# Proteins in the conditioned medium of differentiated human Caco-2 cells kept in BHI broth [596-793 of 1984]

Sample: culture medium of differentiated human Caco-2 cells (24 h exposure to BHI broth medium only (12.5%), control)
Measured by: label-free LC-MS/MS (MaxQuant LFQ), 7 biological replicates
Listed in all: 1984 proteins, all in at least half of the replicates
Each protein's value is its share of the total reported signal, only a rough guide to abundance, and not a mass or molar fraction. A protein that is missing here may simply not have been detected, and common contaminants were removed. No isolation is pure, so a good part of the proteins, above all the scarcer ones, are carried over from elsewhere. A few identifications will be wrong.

BCAM (Basal cell adhesion molecule) [P50895]: 0.03%, usual location: cell membrane; HEBP1 (Heme-binding protein 1) [Q9NRV9]: 0.03%, usual location: cytoplasm; TRAP1 (Heat shock protein 75 kDa, mitochondrial) [Q12931]: 0.03%, usual location: mitochondrion; CORO1B (Coronin-1B) [Q9BR76]: 0.03%, usual location: cytoplasm and cytoskeleton; ATP6V1B2 (V-type proton ATPase subunit B, brain isoform) [P21281]: 0.03%, usual location: apical cell membrane and melanosome; RPS26/RPS26P11 (Small ribosomal subunit protein eS26) [P62854]: 0.03%, usual location: cytoplasm and cytosol; RPA1 (Replication protein A 70 kDa DNA-binding subunit) [P27694]: 0.03%, usual location: nucleus and pml body; CLU (Clusterin) [P10909]: 0.03%, usual location: secreted and cytoplasm.
PTPRJ (Receptor-type tyrosine-protein phosphatase eta) [Q12913]: 0.03%, detected in 6 of 7, usual location: cell membrane and cell projection; USP5 (Ubiquitin carboxyl-terminal hydrolase 5) [P45974]: 0.03%, usual location: cytoplasm and stress granule; AIFM1 (Apoptosis-inducing factor 1, mitochondrial) [O95831]: 0.03%, usual location: mitochondrion and cytoplasm; LGALS2 (Galectin-2) [P05162]: 0.03%; GLUL (Glutamine synthetase) [P15104]: 0.029%, usual location: cytoplasm and cytosol; FLNA (Filamin-A) [P21333]: 0.029%, usual location: cytoplasm and cell cortex; G3BP1 (Ras GTPase-activating protein-binding protein 1) [Q13283]: 0.029%, usual location: cytoplasm and cytosol; RPS5 (Small ribosomal subunit protein uS7) [P46782]: 0.029%, usual location: cytoplasm and nucleus.
HEXA (Beta-hexosaminidase subunit alpha) [P06865]: 0.029%, usual location: lysosome; ARMT1 (Damage-control phosphatase ARMT1) [Q9H993]: 0.029%; HNRNPH3 (Heterogeneous nuclear ribonucleoprotein H3) [P31942]: 0.029%, usual location: nucleus; DDB1 (DNA damage-binding protein 1) [Q16531]: 0.029%, usual location: cytoplasm and nucleus; PLIN3 (Perilipin-3) [O60664]: 0.029%, usual location: lipid droplet and endosome membrane; ACTR1A (Alpha-centractin) [P61163]: 0.029%, usual location: cytoplasm and cytoskeleton; ABRACL (Costars family protein ABRACL) [Q9P1F3]: 0.029%; KHSRP (Far upstream element-binding protein 2) [Q92945]: 0.029%, usual location: nucleus and cytoplasm.
SEPTIN2 (Septin-2) [Q15019]: 0.029%, usual location: cytoplasm and cytoskeleton; KATNAL2 (Katanin p60 ATPase-containing subunit A-like 2) [Q8IYT4]: 0.029%, usual location: cytoplasm and cytoskeleton; SND1 (Staphylococcal nuclease domain-containing protein 1) [Q7KZF4]: 0.029%, usual location: cytoplasm and nucleus; ASS1 (Argininosuccinate synthase) [P00966]: 0.029%, usual location: cytoplasm and cytosol; IPO7 (Importin-7) [O95373]: 0.029%, usual location: cytoplasm and nucleus; CD9 (CD9 antigen) [P21926]: 0.029%, usual location: cell membrane and membrane; EPRS1 (Bifunctional glutamate/proline--tRNA ligase) [P07814]: 0.029%, usual location: cytoplasm and cytosol; CACYBP (Calcyclin-binding protein) [Q9HB71]: 0.028%, usual location: nucleus and cytoplasm.
MRPL12 (Large ribosomal subunit protein bL12m) [P52815]: 0.028%, usual location: mitochondrion; ASAH1 (Acid ceramidase) [Q13510]: 0.028%, usual location: lysosome and secreted; PNPO (Pyridoxine-5'-phosphate oxidase) [Q9NVS9]: 0.028%; RPL38 (Large ribosomal subunit protein eL38) [P63173]: 0.028%, usual location: cytoplasm; AIMP1 (Aminoacyl tRNA synthase complex-interacting multifunctional protein 1) [Q12904]: 0.028%, usual location: nucleus and cytoplasm; RNASET2 (Ribonuclease T2) [O00584]: 0.028%, usual location: secreted and lysosome; RPL19 (Large ribosomal subunit protein eL19) [P84098]: 0.028%, usual location: cytoplasm; RDX (Radixin) [P35241]: 0.028%, usual location: cell membrane and cytoplasm.
GNB1 (Guanine nucleotide-binding protein G(I)/G(S)/G(T) subunit beta-1) [P62873]: 0.028%; RAB11B (Ras-related protein Rab-11B) [Q15907]: 0.028%, usual location: recycling endosome membrane and cytoplasmic vesicle; GSTM3 (Glutathione S-transferase Mu 3) [P21266]: 0.028%, usual location: cytoplasm; SCRN1 (Secernin-1) [Q12765]: 0.028%, usual location: cytoplasm; MVD (Diphosphomevalonate decarboxylase) [P53602]: 0.028%, usual location: cytoplasm; PFKL (ATP-dependent 6-phosphofructokinase, liver type) [P17858]: 0.028%, usual location: cytoplasm; HNRNPR (Heterogeneous nuclear ribonucleoprotein R) [O43390]: 0.028%, usual location: nucleus and microsome; SYNCRIP (Heterogeneous nuclear ribonucleoprotein Q) [O60506]: 0.028%, usual location: cytoplasm and microsome.
SF3A1 (Splicing factor 3A subunit 1) [Q15459]: 0.028%, usual location: nucleus; MYDGF (Myeloid-derived growth factor) [Q969H8]: 0.028%, usual location: secreted and endoplasmic reticulum; G6PD (Glucose-6-phosphate 1-dehydrogenase) [P11413]: 0.028%, usual location: cytoplasm and cytosol; AP2M1 (AP-2 complex subunit mu) [Q96CW1]: 0.028%, usual location: cell membrane and membrane; GLG1 (Golgi apparatus protein 1) [Q92896]: 0.027%, usual location: Golgi and cytoplasm; COMT (Catechol O-methyltransferase) [P21964]: 0.027%, usual location: cytoplasm and cell membrane; RTCB (RNA-splicing ligase RtcB homolog) [Q9Y3I0]: 0.027%, usual location: nucleus and cytoplasm; PARP1 (Poly [ADP-ribose] polymerase 1) [P09874]: 0.027%, usual location: chromosome and nucleus.
SBDS (Ribosome maturation protein SBDS) [Q9Y3A5]: 0.027%, usual location: cytoplasm and nucleus; SEPTIN9 (Septin-9) [Q9UHD8]: 0.027%, usual location: cytoplasm and cytoskeleton; PGM1 (Phosphoglucomutase-1) [P36871]: 0.027%, usual location: cytoplasm; XPO1 (Exportin-1) [O14980]: 0.027%, usual location: cytoplasm and nucleus; ANXA3 (Annexin A3) [P12429]: 0.027%; DYNC1H1 (Cytoplasmic dynein 1 heavy chain 1) [Q14204]: 0.027%, usual location: cytoplasm and cytoskeleton; LYPLA1 (Acyl-protein thioesterase 1) [O75608]: 0.027%, usual location: cytoplasm and cell membrane; DDOST (Dolichyl-diphosphooligosaccharide--protein glycosyltransferase 48 kDa subunit) [P39656]: 0.027%, usual location: endoplasmic reticulum.
EIF3L (Eukaryotic translation initiation factor 3 subunit L) [Q9Y262]: 0.027%, usual location: cytoplasm; C1QBP (Complement component 1 Q subcomponent-binding protein, mitochondrial) [Q07021]: 0.027%, usual location: mitochondrion and nucleus; FUCA2 (Plasma alpha-L-fucosidase) [Q9BTY2]: 0.027%, usual location: secreted; MAN1A1 (Mannosyl-oligosaccharide 1,2-alpha-mannosidase IA) [P33908]: 0.027%, usual location: Golgi; AP1G1 (AP-1 complex subunit gamma-1) [O43747]: 0.027%, usual location: Golgi and cytoplasmic vesicle; NANS (N-acetylneuraminate-9-phosphate synthase) [Q9NR45]: 0.027%; PCNA (Proliferating cell nuclear antigen) [P12004]: 0.027%, usual location: nucleus; KARS1 (Lysine--tRNA ligase) [Q15046]: 0.027%, usual location: cytoplasm and cytosol.
IQGAP1 (Ras GTPase-activating-like protein IQGAP1) [P46940]: 0.027%, usual location: cell membrane and nucleus; ERAP1 (Endoplasmic reticulum aminopeptidase 1) [Q9NZ08]: 0.027%, usual location: endoplasmic reticulum; QDPR (Dihydropteridine reductase) [P09417]: 0.027%; RPS19 (Small ribosomal subunit protein eS19) [P39019]: 0.026%, usual location: cytoplasm and nucleus; REEP6 (Receptor expression-enhancing protein 6) [Q96HR9]: 0.026%, usual location: endoplasmic reticulum and cytoplasmic vesicle; KPNA3 (Importin subunit alpha-4) [O00505]: 0.026%, usual location: cytoplasm and nucleus; DHX9 (ATP-dependent RNA helicase A) [Q08211]: 0.026%, usual location: nucleus and nucleoplasm; RAB5C/RAB5A (Ras-related protein Rab-5C) [P51148]: 0.026%, usual location: cell membrane and early endosome membrane.
RTN4 (Reticulon-4) [Q9NQC3]: 0.026%, usual location: endoplasmic reticulum and cell membrane; CAMK2D (Calcium/calmodulin-dependent protein kinase type II subunit delta) [Q13557]: 0.026%, usual location: cell membrane and sarcolemma; SRSF7 (Serine/arginine-rich splicing factor 7) [Q16629]: 0.026%, usual location: nucleus and cytoplasm; RPL22 (Large ribosomal subunit protein eL22) [P35268]: 0.026%, usual location: cytoplasm; UFC1 (Ubiquitin-fold modifier-conjugating enzyme 1) [Q9Y3C8]: 0.026%; POFUT1 (GDP-fucose protein O-fucosyltransferase 1) [Q9H488]: 0.026%, usual location: endoplasmic reticulum; SELENBP1 (Methanethiol oxidase) [Q13228]: 0.026%, usual location: nucleus and cytoplasm; MGST3 (Glutathione S-transferase 3, mitochondrial) [O14880]: 0.026%, usual location: mitochondrion.
SNU13 (NHP2-like protein 1) [P55769]: 0.026%, usual location: nucleus and nucleolus; HNRNPH1 (Heterogeneous nuclear ribonucleoprotein H) [P31943]: 0.026%, usual location: nucleus and nucleoplasm; GID8 (Glucose-induced degradation protein 8 homolog) [Q9NWU2]: 0.026%, usual location: cytoplasm and nucleus; RPA2 (Replication protein A 32 kDa subunit) [P15927]: 0.026%, usual location: nucleus and pml body; TCN2 (Transcobalamin-2) [P20062]: 0.026%, usual location: secreted; ACSF2 (Medium-chain acyl-CoA ligase ACSF2, mitochondrial) [Q96CM8]: 0.026%, usual location: mitochondrion; FARSB (Phenylalanine--tRNA ligase beta subunit) [Q9NSD9]: 0.026%, usual location: cytoplasm; GAA (Lysosomal alpha-glucosidase) [P10253]: 0.025%, usual location: lysosome.
EIF4G1 (Eukaryotic translation initiation factor 4 gamma 1) [Q04637]: 0.025%, usual location: cytoplasm and nucleus; PRPF19 (Pre-mRNA-processing factor 19) [Q9UMS4]: 0.025%, usual location: nucleus and nucleoplasm; IPO5 (Importin-5) [O00410]: 0.025%, usual location: cytoplasm and nucleus; HSP90AB4P (Putative heat shock protein HSP 90-beta 4) [Q58FF6]: 0.025%, detected in 6 of 7, usual location: cytoplasm; CDC42 (Cell division control protein 42 homolog) [P60953]: 0.025%, usual location: cell membrane and cytoplasm; PTPRK (Receptor-type tyrosine-protein phosphatase kappa) [Q15262]: 0.025%, usual location: cell junction and adherens junction; ACOT13 (Acyl-coenzyme A thioesterase 13) [Q9NPJ3]: 0.025%, usual location: cytoplasm and cytosol; AP2A2 (AP-2 complex subunit alpha-2) [O94973]: 0.025%, usual location: cell membrane and membrane.
RRBP1 (Ribosome-binding protein 1) [Q9P2E9]: 0.025%, usual location: endoplasmic reticulum; SULT2A1 (Sulfotransferase 2A1) [Q06520]: 0.025%, usual location: cytoplasm; TSNAX (Translin-associated protein X) [Q99598]: 0.025%, usual location: cytoplasm and perinuclear region; NUDT21 (Cleavage and polyadenylation specificity factor subunit 5) [O43809]: 0.025%, usual location: nucleus and cytoplasm; DIABLO (Diablo IAP-binding mitochondrial protein) [Q9NR28]: 0.025%, usual location: mitochondrion and cytoplasm; LSM8 (U6 snRNA-associated Sm-like protein LSm8) [O95777]: 0.025%, usual location: nucleus; DLAT (Dihydrolipoyllysine-residue acetyltransferase component of pyruvate dehydrogenase complex, mitochondrial) [P10515]: 0.025%, usual location: mitochondrion; BCAT2 (Branched-chain-amino-acid aminotransferase, mitochondrial) [O15382]: 0.025%, usual location: mitochondrion.
SUB1 (Activated RNA polymerase II transcriptional coactivator p15) [P53999]: 0.025%, usual location: nucleus; HNRNPA0 (Heterogeneous nuclear ribonucleoprotein A0) [Q13151]: 0.025%, usual location: nucleus; SPINK1 (Serine protease inhibitor Kazal-type 1) [P00995]: 0.025%, detected in 6 of 7, usual location: secreted; CLEC3B (Tetranectin) [P05452]: 0.025%, usual location: secreted; PGLS (6-phosphogluconolactonase) [O95336]: 0.024%, usual location: cytoplasm; SPINT1 (Kunitz-type protease inhibitor 1) [O43278]: 0.024%, usual location: secreted and cytoplasm; COPZ1 (Coatomer subunit zeta-1) [P61923]: 0.024%, usual location: cytoplasm and Golgi; EIF3M (Eukaryotic translation initiation factor 3 subunit M) [Q7L2H7]: 0.024%, usual location: cytoplasm.
DCPS (m7GpppX diphosphatase) [Q96C86]: 0.024%, usual location: cytoplasm and nucleus; HSPH1 (Heat shock protein 105 kDa) [Q92598]: 0.024%, usual location: cytoplasm; MAPK1 (Mitogen-activated protein kinase 1) [P28482]: 0.024%, usual location: cytoplasm and cytoskeleton; IFI30 (Gamma-interferon-inducible lysosomal thiol reductase) [P13284]: 0.024%, usual location: secreted and lysosome; NONO (Non-POU domain-containing octamer-binding protein) [Q15233]: 0.024%, usual location: nucleus and nucleolus; SLC25A6 (ADP/ATP translocase 3) [P12236]: 0.024%, usual location: mitochondrion and membrane; SULT1A4/SULT1A3 (Sulfotransferase 1A4) [P0DMN0]: 0.024%, usual location: cytoplasm; MUC13 (Mucin-13) [Q9H3R2]: 0.024%, usual location: cell membrane and apical cell membrane.
ADD1 (Alpha-adducin) [P35611]: 0.024%, usual location: cytoplasm and cytoskeleton; ISOC1 (Isochorismatase domain-containing protein 1) [Q96CN7]: 0.024%; CAD (Multifunctional protein CAD) [P27708]: 0.024%, usual location: cytoplasm and nucleus; RPS25 (Small ribosomal subunit protein eS25) [P62851]: 0.024%, usual location: cytoplasm; XPNPEP1 (Xaa-Pro aminopeptidase 1) [Q9NQW7]: 0.024%, usual location: cytoplasm and cytosol; YARS1 (Tyrosine--tRNA ligase, cytoplasmic) [P54577]: 0.024%, usual location: cytoplasm and nucleus; AHSA1 (Activator of 90 kDa heat shock protein ATPase homolog 1) [O95433]: 0.023%, usual location: cytoplasm and cytosol; HNMT (Histamine N-methyltransferase) [P50135]: 0.023%, usual location: cytoplasm.
TFG (Protein TFG) [Q92734]: 0.023%, usual location: endoplasmic reticulum; DHCR7 (7-dehydrocholesterol reductase) [Q9UBM7]: 0.023%, usual location: endoplasmic reticulum; PACSIN2 (Protein kinase C and casein kinase substrate in neurons protein 2) [Q9UNF0]: 0.023%, usual location: cytoplasm and cytoskeleton; FSTL3 (Follistatin-related protein 3) [O95633]: 0.023%, usual location: secreted and nucleus; GALE (UDP-glucose 4-epimerase) [Q14376]: 0.023%; EIF3B (Eukaryotic translation initiation factor 3 subunit B) [P55884]: 0.023%, usual location: cytoplasm and stress granule; AIMP2 (Aminoacyl tRNA synthase complex-interacting multifunctional protein 2) [Q13155]: 0.023%, usual location: cytoplasm and cytosol; SEC22B (Vesicle-trafficking protein SEC22b) [O75396]: 0.023%, usual location: endoplasmic reticulum and Golgi.
ALDH6A1 (Methylmalonate-semialdehyde/malonate-semialdehyde dehydrogenase [acylating], mitochondrial) [Q02252]: 0.023%, usual location: mitochondrion; PCSK9 (Proprotein convertase subtilisin/kexin type 9) [Q8NBP7]: 0.023%, usual location: cytoplasm and secreted; SF3B3 (Splicing factor 3B subunit 3) [Q15393]: 0.023%, usual location: nucleus; GRPEL1 (GrpE protein homolog 1, mitochondrial) [Q9HAV7]: 0.023%, usual location: mitochondrion; NUDC (Nuclear migration protein nudC) [Q9Y266]: 0.023%, usual location: cytoplasm and cytoskeleton; TOP1 (DNA topoisomerase 1) [P11387]: 0.023%, usual location: nucleus and nucleolus; ATP5F1C (ATP synthase F(1) complex subunit gamma, mitochondrial) [P36542]: 0.023%, usual location: mitochondrion; VCL (Vinculin) [P18206]: 0.023%, usual location: cell membrane and cell junction.
C4BPA (C4b-binding protein alpha chain) [P04003]: 0.023%, usual location: secreted; QARS1 (Glutamine--tRNA ligase) [P47897]: 0.023%, usual location: cytoplasm and cytosol; SEC24A (Protein transport protein Sec24A) [O95486]: 0.023%, usual location: cytoplasmic vesicle and copii-coated vesicle membrane; TARDBP (TAR DNA-binding protein 43) [Q13148]: 0.023%, usual location: nucleus and cytoplasm; PDCD5 (Programmed cell death protein 5) [O14737]: 0.023%; DSP (Desmoplakin) [P15924]: 0.023%, usual location: cell junction and desmosome; HSD17B12 (Very-long-chain 3-oxoacyl-CoA reductase) [Q53GQ0]: 0.023%, usual location: endoplasmic reticulum; SEC31A (Protein transport protein Sec31A) [O94979]: 0.023%, usual location: cytoplasm and cytoplasmic vesicle.
TFAM (Transcription factor A, mitochondrial) [Q00059]: 0.023%, usual location: mitochondrion; RIDA (2-iminobutanoate/2-iminopropanoate deaminase) [P52758]: 0.023%, detected in 6 of 7, usual location: cytoplasm and nucleus; RPS27L/RPS27 (Ribosomal protein eS27-like) [Q71UM5]: 0.023%, detected in 5 of 7; PLTP (Phospholipid transfer protein) [P55058]: 0.023%, usual location: secreted and nucleus; HNRNPDL (Heterogeneous nuclear ribonucleoprotein D-like) [O14979]: 0.023%, detected in 6 of 7, usual location: nucleus and cytoplasm; TXNRD1 (Thioredoxin reductase 1, cytoplasmic) [Q16881]: 0.023%, usual location: cytoplasm and nucleus; RCC2 (Protein RCC2) [Q9P258]: 0.023%, usual location: nucleus and nucleolus; ATP5PO (ATP synthase peripheral stalk subunit OSCP, mitochondrial) [P48047]: 0.023%, usual location: mitochondrion.
TTLL12 (Tubulin--tyrosine ligase-like protein 12) [Q14166]: 0.022%, usual location: cytoplasm and midbody; AGMAT (Guanidino acid hydrolase, mitochondrial) [Q9BSE5]: 0.022%, usual location: mitochondrion; FUBP1 (Far upstream element-binding protein 1) [Q96AE4]: 0.022%, usual location: nucleus; ACO1 (Cytoplasmic aconitate hydratase) [P21399]: 0.022%, usual location: cytoplasm and cytosol; LRPPRC (Leucine-rich PPR motif-containing protein, mitochondrial) [P42704]: 0.022%, usual location: mitochondrion and nucleus; PSMD2 (26S proteasome non-ATPase regulatory subunit 2) [Q13200]: 0.022%; SEPHS1 (Selenide, water dikinase 1) [P49903]: 0.022%, usual location: cell membrane and nucleus; CNDP2 (Cytosolic non-specific dipeptidase) [Q96KP4]: 0.022%, usual location: cytoplasm.
RHOC (Rho-related GTP-binding protein RhoC) [P08134]: 0.022%, usual location: cell membrane and cleavage furrow; HGD (Homogentisate 1,2-dioxygenase) [Q93099]: 0.022%; CAT (Catalase) [P04040]: 0.022%, usual location: peroxisome; EPB41L1 (Band 4.1-like protein 1) [Q9H4G0]: 0.022%, usual location: cytoplasm and cytoskeleton; CRYZ (Quinone oxidoreductase) [Q08257]: 0.022%, usual location: cytoplasm; NSF (Vesicle-fusing ATPase) [P46459]: 0.022%, usual location: cytoplasm; CSDE1 (Cold shock domain-containing protein E1) [O75534]: 0.022%, detected in 6 of 7, usual location: cytoplasm and stress granule; DYNLRB1 (Dynein light chain roadblock-type 1) [Q9NP97]: 0.022%, usual location: cytoplasm and cytoskeleton.
LAMC1 (Laminin subunit gamma-1) [P11047]: 0.022%, usual location: secreted and extracellular space; DNPEP (Aspartyl aminopeptidase) [Q9ULA0]: 0.022%, usual location: cytoplasm; MPST (3-mercaptopyruvate sulfurtransferase) [P25325]: 0.022%, usual location: cytoplasm and mitochondrion; SUCLG2 (Succinate--CoA ligase [GDP-forming] subunit beta, mitochondrial) [Q96I99]: 0.022%, usual location: mitochondrion; RPL36 (Large ribosomal subunit protein eL36) [Q9Y3U8]: 0.022%, usual location: cytoplasm and cytosol; CYB5R3 (NADH-cytochrome b5 reductase 3) [P00387]: 0.022%, usual location: endoplasmic reticulum and mitochondrion; GRHPR (Glyoxylate reductase/hydroxypyruvate reductase) [Q9UBQ7]: 0.022%; EIF3F (Eukaryotic translation initiation factor 3 subunit F) [O00303]: 0.022%, usual location: cytoplasm.
PDCD10 (Programmed cell death protein 10) [Q9BUL8]: 0.021%, usual location: cytoplasm and Golgi; CPPED1 (Serine/threonine-protein phosphatase CPPED1) [Q9BRF8]: 0.021%, usual location: cytoplasm; PSMC6 (26S proteasome regulatory subunit 10B) [P62333]: 0.021%, usual location: cytoplasm and nucleus; SEC13 (Protein SEC13 homolog) [P55735]: 0.021%, usual location: cytoplasmic vesicle and copii-coated vesicle membrane; ALDH9A1 (4-trimethylaminobutyraldehyde dehydrogenase) [P49189]: 0.021%, usual location: cytoplasm and cytosol; PSMD13 (26S proteasome non-ATPase regulatory subunit 13) [Q9UNM6]: 0.021%.